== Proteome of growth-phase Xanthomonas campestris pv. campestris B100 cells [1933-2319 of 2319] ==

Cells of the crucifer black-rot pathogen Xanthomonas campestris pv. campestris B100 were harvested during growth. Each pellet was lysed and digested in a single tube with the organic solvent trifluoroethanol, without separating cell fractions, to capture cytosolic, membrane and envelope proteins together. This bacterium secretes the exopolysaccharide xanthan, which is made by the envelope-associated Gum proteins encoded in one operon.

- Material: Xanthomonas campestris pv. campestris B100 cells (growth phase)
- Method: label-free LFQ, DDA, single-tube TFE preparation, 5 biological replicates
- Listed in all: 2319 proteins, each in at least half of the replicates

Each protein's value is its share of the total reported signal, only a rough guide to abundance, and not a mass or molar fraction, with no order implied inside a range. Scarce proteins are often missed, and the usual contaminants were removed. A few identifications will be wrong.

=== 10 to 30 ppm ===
- XCCB100_0013
- XCCB100_0021, DUF1820 family protein
- XCCB100_0039
- XCCB100_0067, Uncharacterized protein
- XCCB100_0072, X-Tfes XVIPCD domain-containing protein
- XCCB100_0086, Nudix hydrolase domain-containing protein
- XCCB100_0097, Aerotolerance regulator N-terminal domain-containing protein
- XCCB100_0115
- XCCB100_0143, IS1404 transposase
- XCCB100_0162
- XCCB100_0171, Exported rhamnogalacturonan acetylesterase-like enzyme
- XCCB100_0196
- XCCB100_0204
- XCCB100_0264, Nitroreductase
- XCCB100_0269, Transcriptional regulator, TetR family
- XCCB100_0273, Membrane protein
- XCCB100_0374, Transferase
- XCCB100_0386
- XCCB100_0389, Oxygenase subunit
- XCCB100_0396
- XCCB100_0397
- XCCB100_0398, Exported enzyme
- XCCB100_0403
- XCCB100_0407, DUF218 domain-containing protein
- XCCB100_0415
- XCCB100_0418
- XCCB100_0478
- XCCB100_0485, Uncharacterized protein
- XCCB100_0486, Exported protein
- XCCB100_0522, MFS fatty acid permease / acyltransferase fusion protein
- XCCB100_0550, Periplasmic divalent cation tolerance protein
- XCCB100_0568, Uncharacterized protein
- XCCB100_0569
- XCCB100_0589
- XCCB100_0591
- XCCB100_0592
- XCCB100_0643, Exported protein
- XCCB100_0647, Exported protein
- XCCB100_0656, Spermidine synthase-like enzyme
- XCCB100_0683, Two-component system sensor histidine kinase
- XCCB100_0718, Cytochrome c domain-containing protein
- XCCB100_0721, TonB-dependent outer membrane siderophore receptor
- XCCB100_0722
- XCCB100_0796, Nuclease / phosphatase
- XCCB100_0824, Exported amidohydrolase
- XCCB100_0856, Glycosyltransferase
- XCCB100_0898, Short-chain dehydrogenase
- XCCB100_0917, Protein SirB1 N-terminal domain-containing protein
- XCCB100_0926, X-Tfes XVIPCD domain-containing protein
- XCCB100_0931, dITP/XTP pyrophosphatase
- XCCB100_0932, Dioxygenase-like enzyme
- XCCB100_0960, Exported protein
- XCCB100_0963, Membrane protein
- XCCB100_0995
- XCCB100_1032, Uncharacterized protein
- XCCB100_1049, Uncharacterized protein
- XCCB100_1083, N-acetyltransferase domain-containing protein
- XCCB100_1087
- XCCB100_1101, Exported protein
- XCCB100_1104, Purine nucleoside phosphorylase
- XCCB100_1118, Exported protein
- XCCB100_1120
- XCCB100_1131
- XCCB100_1146, HpcH/HpaI family aldolase
- XCCB100_1210, PqaA protein
- XCCB100_1244
- XCCB100_1249
- XCCB100_1257
- XCCB100_1263
- XCCB100_1267
- XCCB100_1281
- XCCB100_1331, SapC-related protein
- XCCB100_1346, Amino acid transporter family protein
- XCCB100_1349, Phospholipase/carboxylesterase family protein
- XCCB100_1356
- XCCB100_1366, Exported protein
- XCCB100_1375, Nucleotidyltransferase
- XCCB100_1376, N-acetylmuramate/N-acetylglucosamine kinase
- XCCB100_1414
- XCCB100_1417, Secreted protein
- XCCB100_1424, Carboxymethylenebutenolidase
- XCCB100_1448, OsmC-like protein
- XCCB100_1464, N-acetyltransferase family protein
- XCCB100_1486, Transcriptional regulator, AraC family
- XCCB100_1496
- XCCB100_1497, DUF1641 domain-containing protein
- XCCB100_1510, Secreted protein
- XCCB100_1517, Uncharacterized protein
- XCCB100_1571, Sigma-54 dependent transcriptional regulator, Fis family
- XCCB100_1582
- XCCB100_1594, HIT domain-containing protein
- XCCB100_1602, GDP-mannose pyrophosphatase
- XCCB100_1660
- XCCB100_1695, FG-GAP repeat protein
- XCCB100_1711, Transcriptional regulator, MerR family
- XCCB100_1723
- XCCB100_1726
- XCCB100_1744, histidine kinase
- XCCB100_1758, DUF885 family protein
- XCCB100_1760, Peptidase
- XCCB100_1767, Secreted protein
- XCCB100_1772, Secreted protein
- XCCB100_1780, Ribosomal RNA small subunit methyltransferase D
- XCCB100_1824
- XCCB100_1837, Metal ion transporter
- XCCB100_1842, Exported protein
- XCCB100_1844
- XCCB100_1854, Membrane protein
- XCCB100_1881, DUF1684 domain-containing protein
- XCCB100_1894
- XCCB100_1917
- XCCB100_1919, Ethanolamine transporter family protein
- XCCB100_1929, Secreted protein
- XCCB100_1938, Cupin type-2 domain-containing protein
- XCCB100_1940
- XCCB100_1969, YCII-related domain-containing protein
- XCCB100_2011
- XCCB100_2020
- XCCB100_2102
- XCCB100_2108, Amino acid-polyamine-organocation superfamily protein
- XCCB100_2111, Uncharacterized protein
- XCCB100_2157
- XCCB100_2162, Methyl-accepting chemotaxis protein
- XCCB100_2173
- XCCB100_2197, X-Tfes XVIPCD domain-containing protein
- XCCB100_2247, Flagellar hook protein FlgE
- XCCB100_2248, Basal-body rod modification protein FlgD
- XCCB100_2251, Chemotaxis signal transduction protein
- XCCB100_2263
- XCCB100_2269, N-acetyltransferase
- XCCB100_2289, Molybdopterin-synthase adenylyltransferase
- XCCB100_2295, SRPBCC family protein
- XCCB100_2304, Response regulator NasT, probable
- XCCB100_2305
- XCCB100_2321
- XCCB100_2323, Signal transduction protein
- XCCB100_2372
- XCCB100_2378, Membrane protein
- XCCB100_2391, UDP-glucose/GDP-mannose dehydrogenase
- XCCB100_2425, IS1479 transposase-like
- XCCB100_2462, RES domain-containing protein
- XCCB100_2484
- XCCB100_2506, Conserved exported protein
- XCCB100_2534
- XCCB100_2558
- XCCB100_2567, Membrane protein
- XCCB100_2573, Luciferase-like monooxygenase
- XCCB100_2607
- XCCB100_2627, HTH OST-type domain-containing protein
- XCCB100_2632, Reverse transcriptase domain-containing protein
- XCCB100_2677, Restriction endonuclease type IV Mrr domain-containing protein
- XCCB100_2680
- XCCB100_2688, Secreted protein
- XCCB100_2689, Lysyl-tRNA synthetase
- XCCB100_2710, DUF2461 domain-containing protein
- XCCB100_2796
- XCCB100_2801
- XCCB100_2820, Uncharacterized protein
- XCCB100_2885, Glutathione peroxidase
- XCCB100_2889, Exported protein
- XCCB100_2903
- XCCB100_2928
- XCCB100_2936
- XCCB100_2944, Membrane protein
- XCCB100_2949, Membrane protein
- XCCB100_2964, Regulator of SigK
- XCCB100_2977, Metal-dependent HD superfamily phosphohydrolase
- XCCB100_3027, Response regulator protein
- XCCB100_3030
- XCCB100_3040
- XCCB100_3106, Membrane-anchored protein conserved in xanthomonads
- XCCB100_3124, Protein kinase domain-containing protein
- XCCB100_3139
- XCCB100_3153, histidine kinase
- XCCB100_3168
- XCCB100_3175
- XCCB100_3198
- XCCB100_3238, Secreted protein
- XCCB100_3253, Xanthine dehydrogenase FAD-binding subunit
- XCCB100_3259, Phosphodiesterase
- XCCB100_3307, Exported nucleosidase-like glycosylase
- XCCB100_3353, Membrane protein
- XCCB100_3354, Transglutaminase-like superfamily protein
- XCCB100_3361
- XCCB100_3362
- XCCB100_3365
- XCCB100_3388, Phosphate regulon transcriptional regulatory protein PhoB
- XCCB100_3389, Phosphate regulon sensor protein PhoR
- XCCB100_3395, Exported protein
- XCCB100_3411
- XCCB100_3478
- XCCB100_3505, DUF3106 domain-containing protein
- XCCB100_3555, Corrinoid adenosyltransferase
- XCCB100_3563, Dihydrofolate reductase
- XCCB100_3570
- XCCB100_3591, Membrane protein
- XCCB100_3624, DUF721 domain-containing protein
- XCCB100_3640, NRDE family protein
- XCCB100_3642, Toxin CcdB
- XCCB100_3643
- XCCB100_3656
- XCCB100_3694, Type II secretory pathway component
- XCCB100_3704, Lipopolysaccharide export system permease protein LptF
- XCCB100_3712
- XCCB100_3713, Alanine acetyltransferase
- XCCB100_3714
- XCCB100_3731
- XCCB100_3763
- XCCB100_3787, Two-component system response regulator, Fis family
- XCCB100_3788, histidine kinase
- XCCB100_3793
- XCCB100_3819, DUF1415 domain-containing protein
- XCCB100_3822, Short chain dehydrogenase
- XCCB100_3831, Uncharacterized protein
- XCCB100_3838, Secreted protein
- XCCB100_3858, ER-bound oxygenase mpaB/mpaB'/Rubber oxygenase catalytic domain-containing protein
- XCCB100_3883, Glycosyltransferase
- XCCB100_3887, DUF3606 domain-containing protein
- XCCB100_3898, Membrane protein
- XCCB100_3923, Membrane protein
- XCCB100_3925
- XCCB100_3926, Cell surface polysaccharide polymerase/ligase
- XCCB100_3930
- XCCB100_3945, Secreted protein
- XCCB100_3946, Membrane protein
- XCCB100_3962
- XCCB100_3978, Conserved putative secreted protein
- XCCB100_3989
- XCCB100_4006
- XCCB100_4074, Peptidase S9 family protein
- XCCB100_4089, Membrane protein
- XCCB100_4106, Conserved putative secreted protein
- XCCB100_4131, Exported protein
- XCCB100_4174, Acyl-CoA thioester hydrolase
- XCCB100_4181, Secreted protein
- XCCB100_4193, Halogenase
- XCCB100_4197, 3-hydroxylacyl-(Acyl carrier protein) dehydratase
- XCCB100_4202, Acyl carrier protein dehydratase-like protein
- XCCB100_4217, Acetyltransferase, CysE/LacA/LpxA/NodL family
- XCCB100_4251, Ankyrin-like protein
- XCCB100_4256, PpiC-type peptidyl-prolyl cis-trans isomerase
- XCCB100_4258
- XCCB100_4293
- XCCB100_4294, Membrane protein
- XCCB100_4300, Hydrolase of the alpha/beta fold superfamily, probable
- XCCB100_4320
- XCCB100_4351, Acetyltransferase
- XCCB100_4376, TonB-dependent outer membrane siderophore receptor
- XCCB100_4378, DUF4194 domain-containing protein
- XCCB100_4398, Exported protein
- XCCB100_4420
- XCCB100_4425, Acetyltransferase (GNAT) family protein

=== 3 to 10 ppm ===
- XCCB100_0060, IS1477 transposase ORFA
- XCCB100_0073, Uncharacterized protein
- XCCB100_0096, DUF4175 domain-containing protein
- XCCB100_0123, Transcriptional regulator
- XCCB100_0134, DUF4238 domain-containing protein
- XCCB100_0230
- XCCB100_0247
- XCCB100_0259
- XCCB100_0305
- XCCB100_0342, Porin
- XCCB100_0350, Glyoxalase-like domain-containing protein
- XCCB100_0393
- XCCB100_0394
- XCCB100_0399
- XCCB100_0405, Exported protein
- XCCB100_0439, diguanylate cyclase
- XCCB100_0530, Methyltransferase
- XCCB100_0588, Transcriptional regulator, PadR-like family
- XCCB100_0601, HAMP domain-containing protein
- XCCB100_0658, Amino acid uptake ABC transporter, periplasmic binding protein
- XCCB100_0663
- XCCB100_0706, Protein ElaA
- XCCB100_0735, Uncharacterized protein
- XCCB100_0744
- XCCB100_0826, DUF924 family protein
- XCCB100_0882, IS1478 transposase
- XCCB100_0921
- XCCB100_0930
- XCCB100_0947
- XCCB100_0962, Membrane protein
- XCCB100_1079
- XCCB100_1092, Spermidine synthase-like enzyme
- XCCB100_1154, Secreted protein
- XCCB100_1193, Voltage gated chloride channel family protein
- XCCB100_1203, Secreted protein
- XCCB100_1215
- XCCB100_1238, Secreted protein
- XCCB100_1293, AsmA family membrane protein
- XCCB100_1313, WGR domain-containing protein
- XCCB100_1374, Replication related protein
- XCCB100_1430, histidine kinase
- XCCB100_1589, TonB-dependent outer membrane receptor
- XCCB100_1666, Sensor protein
- XCCB100_1750, Transcriptional regulator, AraC family
- XCCB100_1761, Beta-galactosidase
- XCCB100_1789, Phosphoesterase
- XCCB100_1801
- XCCB100_1817
- XCCB100_1828, Adenosylmethionine-8-amino-7-oxononanoate aminotransferase, probable
- XCCB100_1833
- XCCB100_1845
- XCCB100_1864, Transcriptional regulator, lambda-repressor family
- XCCB100_1879
- XCCB100_1885
- XCCB100_1945, MFS importer for monocarboxylates or cyanate
- XCCB100_1954, Cytochrome c-type biogenesis protein
- XCCB100_2127, MOSC domain-containing protein
- XCCB100_2213
- XCCB100_2279, Transcriptional regulator, TetR family
- XCCB100_2496
- XCCB100_2554, Small MutS-related protein
- XCCB100_2555
- XCCB100_2565
- XCCB100_2628, Uncharacterized protein
- XCCB100_2668
- XCCB100_2718, N-acetyltransferase
- XCCB100_2722, Secreted protein
- XCCB100_2734
- XCCB100_2742, Uncharacterized protein
- XCCB100_2883, ABC superfamily peptide exporter
- XCCB100_2909, Sel1 repeat family protein
- XCCB100_2940, Membrane protein
- XCCB100_3130, Nucleotide-binding enzyme
- XCCB100_3138
- XCCB100_3149, Transcriptional regulator, LysR family
- XCCB100_3207, D-alanyl-D-alanine carboxypeptidase
- XCCB100_3214, Two-component system sensor protein
- XCCB100_3221, Two-component system response regulator
- XCCB100_3265, DUF429 domain-containing protein
- XCCB100_3270
- XCCB100_3282, Type II toxin-antitoxin system RelE/ParE family toxin
- XCCB100_3285, Uncharacterized protein
- XCCB100_3371
- XCCB100_3398, DUF455 family protein
- XCCB100_3400, Colicin V production protein
- XCCB100_3412
- XCCB100_3483, protein O-GlcNAc transferase
- XCCB100_3497, Extracellular protease
- XCCB100_3514, N-formylglutamate amidohydrolase
- XCCB100_3524
- XCCB100_3544
- XCCB100_3599, Transcriptional regulator, TetR family
- XCCB100_3664, Riboflavin biosynthesis protein RibD
- XCCB100_3673, Secreted protein
- XCCB100_3680, Phosphotransferase
- XCCB100_3683, Transcriptional regulator, GntR family
- XCCB100_3718, Membrane protein
- XCCB100_3807, Exported protein
- XCCB100_3848, YCII-related domain-containing protein
- XCCB100_3860, Amino acid-polyamine-organocation superfamily protein
- XCCB100_3879, Uncharacterized protein
- XCCB100_3886
- XCCB100_3908, Short chain dehydrogenase
- XCCB100_3939, DUF4124 domain-containing protein
- XCCB100_3944, Multidrug-efflux transporter
- XCCB100_3961, Secreted protein
- XCCB100_3963, Transcriptional regulator, LysR family
- XCCB100_3985
- XCCB100_3993, Arginine/agmatine antiporter
- XCCB100_4005, Ribonuclease BN
- XCCB100_4011
- XCCB100_4036, Suppressor of fused-like domain-containing protein
- XCCB100_4097, Two-component system response regulator, LuxR family
- XCCB100_4132
- XCCB100_4150, Exported protein
- XCCB100_4327
- XCCB100_4366
- XCCB100_4396, Antitoxin Xre/MbcA/ParS-like toxin-binding domain-containing protein
- XCCB100_4418
- XCCB100_4441, Amino acid transporter
- XCCB100_4453, Export protein possibly involved in tellurium resistance
- XCCB100_4464
- XCCB100_4467

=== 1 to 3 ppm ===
- XCCB100_0047, Transcriptional regulator, LysR family
- XCCB100_0078, CsbD-like domain-containing protein
- XCCB100_0280
- XCCB100_0669
- XCCB100_1410, Uncharacterized protein
- XCCB100_2316, Spore protein YkvP/CgeB glycosyl transferase-like domain-containing protein
- XCCB100_2705
- XCCB100_2900, Transcriptional regulator, MarR family
- XCCB100_3596, OmpA family outer membrane lipoprotein
- XCCB100_3867, Uncharacterized protein

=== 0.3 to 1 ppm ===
- XCCB100_0164

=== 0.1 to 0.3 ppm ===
- XCCB100_1537, Conserved membrane protein